**DNA polymerase (Pold1), Rattus norvegicus [G3V8M1]**

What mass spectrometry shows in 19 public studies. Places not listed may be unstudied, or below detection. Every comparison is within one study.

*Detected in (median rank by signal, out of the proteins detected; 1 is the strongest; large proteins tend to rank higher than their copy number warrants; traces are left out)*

- heart primordium  #650 of 7200 (1 study)
- primitive heart tube  #1100 of 7100 (1 study)
- thymus  #920 of 3800 (1 study)
- spermatocytes  #1000 of 4300 (1 study)
- spermatids  #1200 of 4200 (1 study)
- INS-1 832/13 cells  #1000 of 3200 (1 study)
- Sertoli cells  #1300 of 4400 (1 study)
- astrocytes  #1200 of 3700 (1 study)
- PC12 cells  #1300 of 2900 (2 studies, 1200 to 1400)
- C6 cells  #920 of 1300 (1 study)
- INS-1E cells  #3000 of 10000 (1 study)
- ovary  #1700 of 2400 (1 study)
- R28 cells  #2400 of 4200 (1 study)
- testis  #3200 of 5600 (1 study)
- neurointermediate lobe of pituitary  #3800 of 7400 (2 studies, 3400 to 4100)
- INS-1 cells  #3200 of 5000 (1 study)
- lung  #4100 of 7600 (2 studies, 3500 to 4700)
- NR8383 cells  #3900 of 6000 (1 study)
- cultured neuronal cells  #4300 of 6300 (1 study)

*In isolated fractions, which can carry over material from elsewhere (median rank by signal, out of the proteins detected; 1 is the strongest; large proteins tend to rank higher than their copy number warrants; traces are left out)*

- L6 myoblasts, membranes  #1800 of 6200 (1 study)
- INS-1E cells, cytoplasm  #1900 of 6800 (1 study)

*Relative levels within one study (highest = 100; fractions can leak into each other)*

- fractions of INS-1E cells: cytoplasm 100, whole 55, membranes 23, nucleus 9

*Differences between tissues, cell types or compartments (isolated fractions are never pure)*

- Rattus norvegicus INS-1E cells | membrane fraction vs total lysate | 2.8-fold lower (n=3)
- Rattus norvegicus INS-1E cells | nucleus vs total lysate | 6.3-fold lower (n=3)
- Rattus norvegicus | leg muscle vs kidney | 3.6-fold higher (n=4)